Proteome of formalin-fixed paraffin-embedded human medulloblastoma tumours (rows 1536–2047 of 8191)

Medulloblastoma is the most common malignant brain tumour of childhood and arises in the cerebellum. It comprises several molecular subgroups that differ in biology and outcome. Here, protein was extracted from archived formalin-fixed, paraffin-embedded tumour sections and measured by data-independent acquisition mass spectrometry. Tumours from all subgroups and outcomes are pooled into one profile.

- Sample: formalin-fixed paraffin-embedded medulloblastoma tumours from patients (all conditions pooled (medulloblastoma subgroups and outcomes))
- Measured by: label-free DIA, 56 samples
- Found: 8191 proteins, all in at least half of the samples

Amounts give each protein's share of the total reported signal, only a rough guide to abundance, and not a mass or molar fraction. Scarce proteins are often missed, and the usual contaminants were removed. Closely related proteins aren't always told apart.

- VPS4B [110 ppm]
- CTSZ [110 ppm]
- GAPVD1 [110 ppm]
- BZW1 [110 ppm]
- DBR1 [110 ppm]
- KTN1 [110 ppm]
- GTF3C4 [110 ppm]
- GALK1 [110 ppm]
- ZNF219 [110 ppm]
- EIF2B4 [110 ppm]
- GSK3B [110 ppm]
- DST [110 ppm]
- BTF3L4 [110 ppm]
- DPM1 [110 ppm]
- HDAC6 [110 ppm]
- MAP1A [110 ppm]
- SPAG9 [110 ppm]
- DDX50 [110 ppm]
- AKR1D1 [110 ppm, seen in 52 of 56]
- VPS4A [110 ppm]
- NUDT3 [110 ppm, seen in 55 of 56]
- ATP6V1G1 [110 ppm, seen in 48 of 56]
- ITIH1 [110 ppm]
- TARS2 [110 ppm]
- SYN1 [110 ppm]
- TOP2A [110 ppm]
- KIF21B [110 ppm]
- THY1 [110 ppm]
- NEFL [110 ppm, seen in 44 of 56]
- MYO1C [110 ppm]
- TPD52L2 [110 ppm]
- NAPA [110 ppm]
- PSMF1 [110 ppm]
- DPP3 [110 ppm]
- MAP1LC3A [110 ppm, seen in 55 of 56]
- OGN [110 ppm, seen in 54 of 56]
- PCBD1 [110 ppm]
- POLR1C [110 ppm]
- ATAT1 [110 ppm]
- ZFR [110 ppm]
- COPG1 [110 ppm]
- MRPS2 [110 ppm]
- PDS5A [110 ppm]
- SNX27 [110 ppm]
- HIBADH [110 ppm]
- EML4 [110 ppm]
- FAM169A [110 ppm]
- STAU1 [110 ppm]
- WDR5 [110 ppm]
- PPT1 [110 ppm]
- STAT1 [110 ppm]
- BARHL1 [100 ppm, seen in 46 of 56]
- SPTA1 [100 ppm]
- DDI2 [100 ppm]
- KIF1A [100 ppm]
- SMARCB1 [100 ppm]
- PTGR3 [100 ppm]
- DUT [100 ppm]
- GLYR1 [100 ppm]
- MYBBP1A [100 ppm]
- FMNL2 [100 ppm]
- RABGGTA [100 ppm]
- DNAJA2 [100 ppm]
- PPP3CB [100 ppm]
- NUP54 [100 ppm]
- FMOD [100 ppm, seen in 55 of 56]
- NXF1 [100 ppm]
- PNPO [100 ppm]
- QNG1 [100 ppm]
- PHPT1 [100 ppm]
- GATD1 [100 ppm, seen in 50 of 56]
- ATP13A1 [100 ppm]
- EXOC3 [100 ppm]
- RBM15 [100 ppm]
- RAB2A [100 ppm]
- RCN2 [100 ppm]
- SRSF4 [100 ppm]
- CPSF2 [100 ppm]
- ITGAV [100 ppm]
- TBL1XR1 [100 ppm]
- VPS45 [100 ppm]
- MAGED2 [100 ppm]
- RMDN3 [100 ppm]
- SKIC2 [100 ppm]
- TLE5 [100 ppm]
- CSDE1 [100 ppm]
- PSAT1 [100 ppm]
- CHMP2A [100 ppm]
- GFM1 [100 ppm]
- PNKP [100 ppm]
- PPP5C [100 ppm]
- SMARCD1 [100 ppm]
- PACSIN2 [100 ppm]
- TWF1 [100 ppm]
- PPP1R12A [100 ppm]
- NCSTN [100 ppm]
- HEBP1 [100 ppm]
- LPCAT1 [100 ppm]
- EXOC4 [100 ppm]
- MRPL15 [100 ppm]
- RAB5C [100 ppm, seen in 47 of 56]
- CD2BP2 [100 ppm]
- NRF1 [100 ppm]
- DAZAP1 [100 ppm, seen in 40 of 56]
- ADK [100 ppm, seen in 55 of 56]
- AEBP1 [100 ppm]
- PFDN1 [100 ppm]
- TRIM2 [100 ppm]
- DUSP3 [100 ppm]
- NUDC [100 ppm]
- BANF1 [100 ppm]
- COQ6 [100 ppm]
- CHERP [100 ppm]
- ERO1A [100 ppm]
- ITGB1 [100 ppm]
- RAC3 [100 ppm, seen in 48 of 56]
- COPS8 [100 ppm]
- SEC24B [100 ppm]
- PAPSS1 [100 ppm]
- TBC1D24 [100 ppm]
- MTDH [100 ppm]
- TRIO [100 ppm]
- HRG [100 ppm]
- RPS21 [100 ppm]
- TIMM8A [99 ppm, seen in 40 of 56]
- CADM3 [99 ppm]
- DNPEP [99 ppm]
- VPS18 [99 ppm]
- ILK [99 ppm]
- GNPDA1 [99 ppm]
- PITPNA [99 ppm]
- FN3KRP [99 ppm]
- XPO5 [99 ppm]
- FNTA [99 ppm]
- HRAS [98 ppm, seen in 40 of 56]
- GSTA4 [98 ppm, seen in 55 of 56]
- PPM1B [98 ppm]
- MAOA [98 ppm]
- NDUFS7 [98 ppm]
- GDAP1 [98 ppm]
- PEF1 [98 ppm]
- IFT25 [98 ppm, seen in 40 of 56]
- CSTF3 [98 ppm]
- MVP [98 ppm]
- TMEM263 [98 ppm]
- SIN3A [98 ppm]
- ANK2 [98 ppm]
- ACADSB [98 ppm]
- RSU1 [98 ppm]
- ETHE1 [98 ppm]
- EPS15L1 [98 ppm]
- DCAKD [98 ppm]
- KPNA2 [98 ppm]
- MBLAC2 [97 ppm]
- MRPL19 [97 ppm]
- C8orf82 [97 ppm]
- NAXD [97 ppm]
- WDR48 [97 ppm]
- CRIP1 [97 ppm, seen in 54 of 56]
- KIF20B [97 ppm]
- TMOD2 [97 ppm, seen in 55 of 56]
- ELOC [97 ppm]
- TPT1 [97 ppm]
- RPL22 [97 ppm]
- BCAP31 [97 ppm]
- GNAZ [97 ppm]
- COASY [97 ppm]
- MYO5A [96 ppm]
- ZRANB2 [96 ppm, seen in 55 of 56]
- LSS [96 ppm]
- THUMPD1 [96 ppm]
- AZGP1 [96 ppm]
- RFC5 [96 ppm]
- NOP2 [96 ppm]
- ATP6V1D [96 ppm]
- RHOT1 [96 ppm]
- C4A [96 ppm, seen in 54 of 56]
- VWA1 [96 ppm]
- TRRAP [96 ppm]
- NT5C [96 ppm]
- DSTN [96 ppm]
- LARP7 [95 ppm]
- TXNDC12 [95 ppm]
- TSG101 [95 ppm]
- SEC11A [95 ppm, seen in 55 of 56]
- COPZ1 [95 ppm, seen in 40 of 56]
- DDX27 [95 ppm]
- VPS16 [95 ppm]
- MYCBP2 [95 ppm]
- CDV3 [95 ppm]
- NXN [95 ppm, seen in 55 of 56]
- AIMP1 [95 ppm]
- RAD23A [95 ppm]
- GTF3C1 [95 ppm]
- PRPS1 [95 ppm]
- NECAP1 [95 ppm]
- ZCCHC8 [95 ppm]
- IGHV3-7 [95 ppm, seen in 55 of 56]
- PTGR2 [94 ppm]
- ZNRD2 [94 ppm, seen in 52 of 56]
- ALDH16A1 [94 ppm]
- CZIB [94 ppm]
- RBM17 [94 ppm]
- RFC4 [94 ppm]
- ZNF207 [94 ppm]
- HIP1R [94 ppm]
- STAG1 [94 ppm]
- CBX8 [94 ppm]
- NDUFA6 [94 ppm]
- VBP1 [94 ppm]
- ATP1B3 [94 ppm]
- CARS1 [94 ppm]
- MRTO4 [94 ppm]
- GNS [94 ppm]
- HSPB8 [94 ppm, seen in 52 of 56]
- PLRG1 [94 ppm]
- PTPRS [93 ppm]
- CFL1 [93 ppm]
- AP1G1 [93 ppm]
- RIDA [93 ppm]
- CASK [93 ppm]
- RAB35 [93 ppm]
- NELFA [93 ppm]
- PRPF38A [93 ppm]
- PRKACB [93 ppm]
- TMED4 [93 ppm]
- STT3B [93 ppm]
- ERC1 [93 ppm]
- TBC1D17 [93 ppm]
- PFDN6 [93 ppm]
- TUBAL3 [93 ppm, seen in 40 of 56]
- ESYT2 [93 ppm]
- ITGA1 [93 ppm]
- DIP2B [93 ppm]
- PLAA [93 ppm]
- RABIF [93 ppm]
- SNX2 [93 ppm]
- ITIH5 [93 ppm]
- HMG20A [92 ppm]
- AGO1 [92 ppm]
- LAS1L [92 ppm]
- PHIP [92 ppm]
- SLTM [92 ppm]
- CYP51A1 [92 ppm]
- NUP214 [92 ppm]
- WASL [92 ppm]
- LRRC20 [92 ppm]
- PTGR1 [92 ppm]
- MLEC [92 ppm]
- LCP1 [92 ppm, seen in 55 of 56]
- CSNK1A1 [92 ppm]
- ARL8B [92 ppm]
- PES1 [92 ppm]
- RRM1 [92 ppm]
- RBM42 [92 ppm]
- IRF2BPL [91 ppm]
- VPS51 [91 ppm]
- ASPSCR1 [91 ppm]
- USP48 [91 ppm]
- PLOD1 [91 ppm]
- NDRG2 [91 ppm]
- FYTTD1 [91 ppm]
- FXR2 [91 ppm]
- SBF1 [91 ppm]
- RAD50 [91 ppm]
- LMF2 [91 ppm]
- AP3D1 [91 ppm]
- AIDA [91 ppm]
- C1QBP [91 ppm, seen in 40 of 56]
- DCPS [91 ppm]
- TFG [91 ppm]
- LSM7 [91 ppm, seen in 55 of 56]
- EIF2A [91 ppm]
- CHAMP1 [91 ppm]
- COMT [91 ppm]
- GTF3C3 [90 ppm]
- POLR2H [90 ppm, seen in 40 of 56]
- RTF1 [90 ppm]
- CMBL [90 ppm, seen in 55 of 56]
- MRPS28 [90 ppm]
- YES1 [90 ppm, seen in 55 of 56]
- TNS1 [90 ppm]
- EXOC2 [90 ppm]
- ZC2HC1A [90 ppm]
- PRKAA1 [90 ppm]
- LZIC [90 ppm]
- ADSS2 [90 ppm]
- STRBP [90 ppm]
- TNXB [90 ppm]
- SKIC3 [90 ppm]
- ACYP1 [90 ppm, seen in 54 of 56]
- ARHGEF2 [90 ppm]
- CIAPIN1 [90 ppm]
- AARS2 [90 ppm]
- DIABLO [89 ppm]
- NCAN [89 ppm, seen in 53 of 56]
- RPA3 [89 ppm]
- AHDC1 [89 ppm]
- CRNKL1 [89 ppm]
- MYO6 [89 ppm]
- SPCS2 [89 ppm]
- CDC73 [89 ppm]
- ACY1 [89 ppm]
- ZMYM2 [89 ppm]
- CHRAC1 [89 ppm, seen in 53 of 56]
- PPM1A [89 ppm]
- APP [89 ppm]
- CFH [89 ppm]
- COPE [89 ppm]
- EPB41L1 [89 ppm]
- NUP85 [89 ppm]
- PPP1R21 [89 ppm]
- SH3GLB1 [89 ppm]
- CLTB [88 ppm]
- RABL6 [88 ppm]
- PTPRF [88 ppm]
- PSMD9 [88 ppm]
- DIAPH1 [88 ppm]
- RPL26 [88 ppm, seen in 54 of 56]
- IGLC2 [88 ppm, seen in 31 of 56]
- EIF3H [88 ppm]
- NUDT4 [88 ppm]
- NIPSNAP3A [88 ppm]
- PDLIM5 [88 ppm]
- RBM10 [88 ppm]
- SKIC8 [88 ppm]
- STRN4 [88 ppm]
- PCOLCE [88 ppm, seen in 54 of 56]
- NFASC [88 ppm]
- ACOT13 [88 ppm]
- SNAP91 [88 ppm, seen in 55 of 56]
- DFFA [88 ppm]
- PGAM5 [88 ppm]
- SHPK [88 ppm]
- PRPF3 [87 ppm]
- ENOPH1 [87 ppm]
- CSNK1E [87 ppm]
- TMED2 [87 ppm]
- SCAF8 [87 ppm]
- ABCE1 [87 ppm]
- APPL2 [87 ppm]
- ARF4 [87 ppm]
- COPS7B [87 ppm]
- UROD [87 ppm]
- CYB5R1 [87 ppm]
- KHDRBS3 [87 ppm]
- LYPLAL1 [87 ppm]
- SLC39A10 [87 ppm, seen in 55 of 56]
- THOC2 [87 ppm]
- IWS1 [87 ppm]
- KDM3B [87 ppm]
- ARHGEF7 [86 ppm]
- PLCD1 [86 ppm]
- RASA1 [86 ppm]
- CCS [86 ppm]
- NUDCD2 [86 ppm]
- NAA15 [86 ppm]
- UBXN6 [86 ppm]
- DMXL2 [86 ppm]
- GPRIN1 [86 ppm]
- GPX4 [86 ppm]
- C4B [86 ppm, seen in 42 of 56]
- FOXK1 [86 ppm]
- ATAD1 [85 ppm]
- TST [85 ppm]
- ACAD8 [85 ppm]
- CERS1 [85 ppm, seen in 54 of 56]
- MMUT [85 ppm]
- DHX36 [85 ppm]
- LYZ [85 ppm]
- RAB10 [85 ppm]
- PIP5K1C [85 ppm]
- KLC4 [85 ppm]
- WASF2 [85 ppm, seen in 55 of 56]
- LYPLA1 [85 ppm]
- NOVA1 [85 ppm]
- VPS36 [85 ppm]
- COPS5 [84 ppm]
- DYNC1LI2 [84 ppm]
- PTP4A2 [84 ppm, seen in 54 of 56]
- CYB5A [84 ppm]
- CUL4B [84 ppm]
- POLB [84 ppm]
- NUCB1 [84 ppm]
- CRAT [84 ppm]
- PIN4 [84 ppm]
- SRGAP2 [84 ppm]
- SERPINB1 [84 ppm]
- SMARCA1 [84 ppm]
- OSGEP [84 ppm]
- ETFA [84 ppm]
- RPL35 [84 ppm]
- VPS11 [84 ppm]
- PMPCA [84 ppm]
- AK4 [84 ppm]
- SNX6 [84 ppm]
- UBE2Z [84 ppm]
- NAP1L1 [84 ppm]
- ANXA11 [83 ppm]
- RAB6A [83 ppm, seen in 54 of 56]
- KHDRBS2 [83 ppm, seen in 41 of 56]
- RALA [83 ppm]
- PFDN5 [83 ppm]
- JMJD6 [83 ppm, seen in 55 of 56]
- RHOA [83 ppm]
- RHOT2 [83 ppm]
- CRABP2 [83 ppm, seen in 46 of 56]
- POLD1 [82 ppm]
- CSNK2A2 [82 ppm]
- STRN3 [82 ppm]
- NCBP2 [82 ppm, seen in 55 of 56]
- ANP32E [82 ppm]
- SERPIND1 [82 ppm]
- ARID1B [82 ppm]
- FKBP9 [82 ppm]
- PRKACA [82 ppm]
- RAB3A [82 ppm, seen in 55 of 56]
- VAPB [82 ppm]
- TBC1D9B [82 ppm]
- ASPH [82 ppm]
- PIP4K2B [82 ppm]
- STX1B [82 ppm, seen in 54 of 56]
- CARM1 [81 ppm]
- LYPLA2 [81 ppm, seen in 55 of 56]
- PIP4K2A [81 ppm]
- APOH [81 ppm]
- BPHL [81 ppm]
- VPS25 [81 ppm]
- MAP6 [81 ppm]
- EPB42 [81 ppm]
- NMT1 [81 ppm]
- EDIL3 [81 ppm, seen in 51 of 56]
- USP47 [81 ppm]
- DDX3Y [81 ppm, seen in 48 of 56]
- CBX3 [81 ppm]
- CXXC5 [81 ppm]
- HEXB [81 ppm]
- NDUFA12 [80 ppm]
- UFC1 [80 ppm]
- ARHGAP35 [80 ppm]
- GTF3C5 [80 ppm]
- STAG2 [80 ppm]
- TMOD3 [80 ppm, seen in 54 of 56]
- POLR2E [80 ppm]
- GOLGA2 [80 ppm]
- ARL6IP1 [80 ppm, seen in 55 of 56]
- NEFM [80 ppm, seen in 46 of 56]
- TMEM97 [80 ppm, seen in 55 of 56]
- GLIPR2 [80 ppm, seen in 54 of 56]
- HDGFL3 [80 ppm]
- SRGAP3 [80 ppm, seen in 55 of 56]
- LRWD1 [80 ppm]
- HSPA2 [80 ppm]
- TLN2 [80 ppm]
- CAP2 [79 ppm]
- ELAVL4 [79 ppm, seen in 43 of 56]
- ABCF3 [79 ppm]
- MAB21L1 [79 ppm, seen in 49 of 56]
- ADSL [79 ppm]
- COG6 [79 ppm]
- NAT14 [79 ppm]
- MAD2L1 [79 ppm]
- CNOT9 [79 ppm]
- NUP43 [79 ppm]
- APOC3 [79 ppm]
- QTRT1 [79 ppm]
- CHD3 [79 ppm]
- EIF2B1 [79 ppm]
- MRPL11 [79 ppm]
- CRIP2 [79 ppm]
- UBA5 [79 ppm]
- CTR9 [79 ppm]
- AKAP9 [79 ppm]
- PMPCB [79 ppm]
- WDR33 [79 ppm]
- SMYD3 [79 ppm]
- EIF2AK2 [78 ppm]
- PDE12 [78 ppm]
- TBR1 [78 ppm, seen in 46 of 56]
- EXOSC6 [78 ppm]
- PKN1 [78 ppm]
- NOVA2 [78 ppm]
- ATP9A [78 ppm]
- PRCP [78 ppm]
- SMPD4 [78 ppm]
- SDR39U1 [78 ppm]
- WDR13 [78 ppm]
- ATG7 [78 ppm]
- TNIK [78 ppm]
- SEC24A [78 ppm]
- PGM3 [78 ppm]
- EIPR1 [78 ppm]
- TRMT10C [78 ppm]
- GDAP1L1 [78 ppm]
- EIF2B3 [78 ppm]
- PIN1 [78 ppm]
- DNAJC7 [78 ppm]
- TOMM40 [78 ppm]
- PREX1 [78 ppm]
- CHMP3 [78 ppm]
- SNX4 [78 ppm]
- RNF20 [78 ppm]
- LSAMP [78 ppm, seen in 55 of 56]
- ZMYND8 [78 ppm]
- HECTD4 [78 ppm]
- PRPF38B [78 ppm]
- PCNP [77 ppm]
- TECR [77 ppm]
- SYMPK [77 ppm]
- SMAD4 [77 ppm, seen in 55 of 56]
- ABI1 [77 ppm]
- TP53I3 [77 ppm]